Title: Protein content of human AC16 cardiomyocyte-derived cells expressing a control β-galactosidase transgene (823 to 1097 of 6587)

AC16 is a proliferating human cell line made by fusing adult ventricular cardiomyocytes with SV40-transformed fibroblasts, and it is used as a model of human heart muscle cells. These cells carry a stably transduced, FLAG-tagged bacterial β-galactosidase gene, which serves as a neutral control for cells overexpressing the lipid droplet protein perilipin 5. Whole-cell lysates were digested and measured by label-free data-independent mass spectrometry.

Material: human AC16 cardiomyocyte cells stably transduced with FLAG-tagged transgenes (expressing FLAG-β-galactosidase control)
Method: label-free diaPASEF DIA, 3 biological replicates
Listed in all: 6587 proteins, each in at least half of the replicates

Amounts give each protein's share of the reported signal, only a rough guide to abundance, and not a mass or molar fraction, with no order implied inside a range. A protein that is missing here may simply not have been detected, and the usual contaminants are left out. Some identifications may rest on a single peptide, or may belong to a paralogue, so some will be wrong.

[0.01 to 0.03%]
ABCE1 – ATP-binding cassette sub-family E member 1
ACOT7 – Cytosolic acyl coenzyme A thioester hydrolase
ACP1 – Low molecular weight phosphotyrosine protein phosphatase
ACTBL2 – Beta-actin-like protein 2
ACTL6A – Actin-like protein 6A
ADH5 – Alcohol dehydrogenase class-3
ADSS2 – Adenylosuccinate synthetase isozyme 2
AKAP12 – A-kinase anchor protein 12
AKR7A2 – Aflatoxin B1 aldehyde reductase member 2
ANLN – Anillin
AP2A2 – AP-2 complex subunit alpha-2
AP2M1 – AP-2 complex subunit mu
ARF5 – ADP-ribosylation factor 5
ARF6 – ADP-ribosylation factor 6
ARL6IP5 – PRA1 family protein 3
ARL8A – ADP-ribosylation factor-like protein 8A
ARPC1B – Actin-related protein 2/3 complex subunit 1B
ARPC5L – Actin-related protein 2/3 complex subunit 5-like protein
ATL3 – Atlastin-3
ATP1B1 – Sodium/potassium-transporting ATPase subunit beta-1
ATP1B3 – Sodium/potassium-transporting ATPase subunit beta-3
ATP5MK – ATP synthase F(0) complex subunit k, mitochondrial
ATP6V1A – V-type proton ATPase catalytic subunit A
ATP6V1G1 – V-type proton ATPase subunit G 1
ATXN2L – Ataxin-2-like protein
B2M – Beta-2-microglobulin
BAG2 – BAG family molecular chaperone regulator 2
BCAT1 – Branched-chain-amino-acid aminotransferase, cytosolic
BLVRB – Flavin reductase (NADPH)
BOLA2 – BolA-like protein 2
BZW1 – eIF5-mimic protein 2
C11orf98 – Uncharacterized protein C11orf98
CAPG – Macrophage-capping protein
CAPN2 – Calpain-2 catalytic subunit
CAPZA2 – F-actin-capping protein subunit alpha-2
CARS1 – Cysteine--tRNA ligase, cytoplasmic
CDK2 – Cyclin-dependent kinase 2
CHCHD3 – MICOS complex subunit MIC19
CHMP1A – Charged multivesicular body protein 1a
CIAPIN1 – Anamorsin
CISD1 – CDGSH iron-sulfur domain-containing protein 1
CKAP5 – Cytoskeleton-associated protein 5
CKS1B – Cyclin-dependent kinases regulatory subunit 1
CLUH – Clustered mitochondria protein homolog
CMPK1 – UMP-CMP kinase
CNDP2 – Cytosolic non-specific dipeptidase
CNN2 – Calponin-2
CNP – 2',3'-cyclic-nucleotide 3'-phosphodiesterase
COPS4 – COP9 signalosome complex subunit 4
CORO1B – Coronin-1B
CORO1C – Coronin-1C
COTL1 – Coactosin-like protein
CPSF6 – Cleavage and polyadenylation specificity factor subunit 6
CPSF7 – Cleavage and polyadenylation specificity factor subunit 7
CRTAP – Cartilage-associated protein
CSDE1 – Cold shock domain-containing protein E1
CSNK2B – Casein kinase II subunit beta
CSTB – Cystatin-B
CTNNA1 – Catenin alpha-1
CTPS1 – CTP synthase 1
CTSB – Cathepsin B
CYRIB – CYFIP-related Rac1 interactor B
DAD1 – Dolichyl-diphosphooligosaccharide--protein glycosyltransferase subunit DAD1
DAZAP1 – DAZ-associated protein 1
DBNL – Drebrin-like protein
DCTN1 – Dynactin subunit 1
DDAH1 – N(G),N(G)-dimethylarginine dimethylaminohydrolase 1
DDAH2 – Putative hydrolase DDAH2
DDX19B – ATP-dependent RNA helicase DDX19B
DDX46 – Probable ATP-dependent RNA helicase DDX46
DNAJA2 – DnaJ homolog subfamily A member 2
DNAJB1 – DnaJ homolog subfamily B member 1
DNAJC8 – DnaJ homolog subfamily C member 8
DNAJC9 – DnaJ homolog subfamily C member 9
DNMT1 – DNA (cytosine-5)-methyltransferase 1
DRG1 – Developmentally-regulated GTP-binding protein 1
DYNLRB1 – Dynein light chain roadblock-type 1
EDC4 – Enhancer of mRNA-decapping protein 4
EFTUD2 – 116 kDa U5 small nuclear ribonucleoprotein component
EIF4G2 – Eukaryotic translation initiation factor 4 gamma 2
ELOB – Elongin-B
ELOC – Elongin-C
EMC3 – ER membrane protein complex subunit 3
EMG1 – Ribosomal RNA small subunit methyltransferase NEP1
EPB41L2 – Band 4.1-like protein 2
ERH – Enhancer of rudimentary homolog
ERO1A – ERO1-like protein alpha
EXOSC4 – Exosome complex component RRP41
FERMT2 – Fermitin family homolog 2
FHL1 – Four and a half LIM domains protein 1
FLOT1 – Flotillin-1
GABARAPL2 – Gamma-aminobutyric acid receptor-associated protein-like 2
GCN1 – Stalled ribosome sensor GCN1
GFPT1 – Glutamine--fructose-6-phosphate aminotransferase [isomerizing] 1
GLOD4 – Glyoxalase domain-containing protein 4
GNAI2 – Guanine nucleotide-binding protein G(i) subunit alpha-2
GNS – N-acetylglucosamine-6-sulfatase
GPD2 – Glycerol-3-phosphate dehydrogenase, mitochondrial
GPS1 – COP9 signalosome complex subunit 1
GTF2I – General transcription factor II-I
GYG1 – Glycogenin-1
HARS1 – Histidine--tRNA ligase, cytoplasmic
HAT1 – Histone acetyltransferase type B catalytic subunit
HDAC1 – Histone deacetylase 1
HIBADH – 3-hydroxyisobutyrate dehydrogenase, mitochondrial
HLA-B – HLA class I histocompatibility antigen, B alpha chain
HMGN2 – Non-histone chromosomal protein HMG-17
HMOX2 – Heme oxygenase 2
HNRNPH3 – Heterogeneous nuclear ribonucleoprotein H3
HPCAL1 – Hippocalcin-like protein 1
HSD17B4 – Peroxisomal multifunctional enzyme type 2
HSPA2 – Heat shock-related 70 kDa protein 2
IDH3A – Isocitrate dehydrogenase [NAD] subunit alpha, mitochondrial
IGF2BP2 – Insulin-like growth factor 2 mRNA-binding protein 2
IKBIP – Inhibitor of nuclear factor kappa-B kinase-interacting protein
IPO9 – Importin-9
JPT1 – Jupiter microtubule associated homolog 1
KIF2C – Kinesin-like protein KIF2C
KLC1 – Kinesin light chain 1
KRAS – GTPase KRas
LARP1 – La-related protein 1
LARS1 – Leucine--tRNA ligase, cytoplasmic
LBR – Delta(14)-sterol reductase LBR
LIMA1 – LIM domain and actin-binding protein 1
LONP1 – Lon protease homolog, mitochondrial
LRRC47 – Leucine-rich repeat-containing protein 47
LSM12 – Protein LSM12
LTA4H – Leukotriene A-4 hydrolase
LYPLA1 – Acyl-protein thioesterase 1
MAGED2 – Melanoma-associated antigen D2
MANF – Mesencephalic astrocyte-derived neurotrophic factor
MAP1LC3B2 – Microtubule-associated protein 1 light chain 3 beta 2
MARS1 – Methionine--tRNA ligase, cytoplasmic
MAT2B – Methionine adenosyltransferase 2 subunit beta
MCTS1 – Malignant T-cell-amplified sequence 1
MLEC – Malectin
MOB1A – MOB kinase activator 1A
MOGS – Mannosyl-oligosaccharide glucosidase
MRPS7 – Small ribosomal subunit protein uS7m
MSH2 – DNA mismatch repair protein Msh2
MSH6 – DNA mismatch repair protein Msh6
MTAP – S-methyl-5'-thioadenosine phosphorylase
MTHFD2 – Bifunctional methylenetetrahydrofolate dehydrogenase/cyclohydrolase, mitochondrial
MYADM – Myeloid-associated differentiation marker
MYBBP1A – Myb-binding protein 1A
MYCBP – c-Myc-binding protein
MYG1 – MYG1 exonuclease
MYOF – Myoferlin
NAMPT – Nicotinamide phosphoribosyltransferase
NAP1L4 – Nucleosome assembly protein 1-like 4
NDUFA4 – Cytochrome c oxidase subunit NDUFA4
NDUFA9 – NADH dehydrogenase [ubiquinone] 1 alpha subcomplex subunit 9, mitochondrial
NDUFB10 – NADH dehydrogenase [ubiquinone] 1 beta subcomplex subunit 10
NDUFS3 – NADH dehydrogenase [ubiquinone] iron-sulfur protein 3, mitochondrial
NIF3L1 – NIF3-like protein 1
NIPSNAP1 – Protein NipSnap homolog 1
NNMT – Nicotinamide N-methyltransferase
NNT – NAD(P) transhydrogenase, mitochondrial
NPM3 – Nucleoplasmin-3
NTMT1 – N-terminal Xaa-Pro-Lys N-methyltransferase 1
OAT – Ornithine aminotransferase, mitochondrial
OCIAD1 – OCIA domain-containing protein 1
P3H1 – Prolyl 3-hydroxylase 1
P4HA2 – Prolyl 4-hydroxylase subunit alpha-2
PABPN1 – Polyadenylate-binding protein 2
PAK2 – Serine/threonine-protein kinase PAK 2
PAPSS2 – Bifunctional 3'-phosphoadenosine 5'-phosphosulfate synthase 2
PBK – Lymphokine-activated killer T-cell-originated protein kinase
PDAP1 – 28 kDa heat- and acid-stable phosphoprotein
PDCD5 – Programmed cell death protein 5
PFAS – Phosphoribosylformylglycinamidine synthase
PFDN1 – Prefoldin subunit 1
PFDN2 – Prefoldin subunit 2
PFKL – ATP-dependent 6-phosphofructokinase, liver type
PGM1 – Phosphoglucomutase-1
PGRMC1 – Membrane-associated progesterone receptor component 1
PLAA – Phospholipase A-2-activating protein
PLOD3 – Multifunctional procollagen lysine hydroxylase and glycosyltransferase LH3
PNP – Purine nucleoside phosphorylase
POFUT1 – GDP-fucose protein O-fucosyltransferase 1
PPA1 – Inorganic pyrophosphatase
PPIH – Peptidyl-prolyl cis-trans isomerase H
PPP2R5D – Serine/threonine-protein phosphatase 2A 56 kDa regulatory subunit delta isoform
PRAF2 – PRA1 family protein 2
PRKAR1A – cAMP-dependent protein kinase type I-alpha regulatory subunit
PRMT5 – Protein arginine N-methyltransferase 5
PRPF6 – Pre-mRNA-processing factor 6
PRPF8 – Pre-mRNA-processing-splicing factor 8
PSMA2 – Proteasome subunit alpha type-2
PSMA3 – Proteasome subunit alpha type-3
PSMB5 – Proteasome subunit beta type-5
PSMC6 – 26S proteasome regulatory subunit 10B
PSMD1 – 26S proteasome non-ATPase regulatory subunit 1
PSMD12 – 26S proteasome non-ATPase regulatory subunit 12
PSMD4 – 26S proteasome non-ATPase regulatory subunit 4
PSMD5 – 26S proteasome non-ATPase regulatory subunit 5
PSMG1 – Proteasome assembly chaperone 1
PSPC1 – Paraspeckle component 1
PTPA – Serine/threonine-protein phosphatase 2A activator
PYGB – Glycogen phosphorylase, brain form
PYGL – Glycogen phosphorylase, liver form
RAB13 – Ras-related protein Rab-13
RAB1B – Ras-related protein Rab-1B
RAB29 – Ras-related protein Rab-7L1
RAB3B – Ras-related protein Rab-3B
RALA – Ras-related protein Ral-A
RBM12 – RNA-binding protein 12
RBM3 – RNA-binding protein 3
RBM39 – RNA-binding protein 39
RBX1 – E3 ubiquitin-protein ligase RBX1
RCC1 – Regulator of chromosome condensation
RER1 – Protein RER1
RFC2 – Replication factor C subunit 2
RFC4 – Replication factor C subunit 4
RHEB – GTP-binding protein Rheb
RHOA – Transforming protein RhoA
RO60 – RNA-binding protein RO60
RPL37A – Large ribosomal subunit protein eL43
RPL39 – Large ribosomal subunit protein eL39
RSU1 – Ras suppressor protein 1
RTCB – RNA-splicing ligase RtcB homolog
RTRAF – RNA transcription, translation and transport factor protein
SAMM50 – Sorting and assembly machinery component 50 homolog
SCCPDH – Saccharopine dehydrogenase-like oxidoreductase
SEC23A – Protein transport protein Sec23A
SEC23B – Protein transport protein Sec23B
SEC31A – Protein transport protein Sec31A
SEPTIN9 – Septin-9
SF3A1 – Splicing factor 3A subunit 1
SH3GL1 – Endophilin-A2
SLC2A1 – Solute carrier family 2, facilitated glucose transporter member 1
SLC35B2 – Adenosine 3'-phospho 5'-phosphosulfate transporter 1
SMC4 – Structural maintenance of chromosomes protein 4
SNAP29 – Synaptosomal-associated protein 29
SNRPC – U1 small nuclear ribonucleoprotein C
SNRPD1 – Small nuclear ribonucleoprotein Sm D1
SNX2 – Sorting nexin-2
SNX3 – Sorting nexin-3
SNX5 – Sorting nexin-5
SPCS2 – Signal peptidase complex subunit 2
SPCS3 – Signal peptidase complex subunit 3
SRP68 – Signal recognition particle subunit SRP68
SRP9 – Signal recognition particle 9 kDa protein
SRRM2 – Serine/arginine repetitive matrix protein 2
SRRT – Serrate RNA effector molecule homolog
SRSF11 – Serine/arginine-rich splicing factor 11
SSR3 – Translocon-associated protein subunit gamma
STAU1 – Double-stranded RNA-binding protein Staufen homolog 1
STT3B – Dolichyl-diphosphooligosaccharide--protein glycosyltransferase subunit STT3B
SUGT1 – Protein SGT1 homolog
TAX1BP3 – Tax1-binding protein 3
TBCA – Tubulin-specific chaperone A
TIMM50 – Mitochondrial import inner membrane translocase subunit TIM50
TMEM263 – Transmembrane protein 263
TMEM33 – Transmembrane protein 33
TMEM43 – Transmembrane protein 43
TMOD3 – Tropomodulin-3
TOMM34 – Mitochondrial import receptor subunit TOM34
TSN – Translin
TSR1 – Pre-rRNA-processing protein TSR1 homolog
TUBB2B – Tubulin beta-2B chain
TXNL1 – Thioredoxin-like protein 1
TYMS – Thymidylate synthase
UBA2 – SUMO-activating enzyme subunit 2
UBE2A – Ubiquitin-conjugating enzyme E2 A
UBE2I – SUMO-conjugating enzyme UBC9
UBE2K – Ubiquitin-conjugating enzyme E2 K
UBE2M – NEDD8-conjugating enzyme Ubc12
UBE2Z – Ubiquitin-conjugating enzyme E2 Z
UBXN1 – UBX domain-containing protein 1
UFM1 – Ubiquitin-fold modifier 1
USO1 – General vesicular transport factor p115
VASP – Vasodilator-stimulated phosphoprotein
VPS29 – Vacuolar protein sorting-associated protein 29
YTHDF2 – YTH domain-containing family protein 2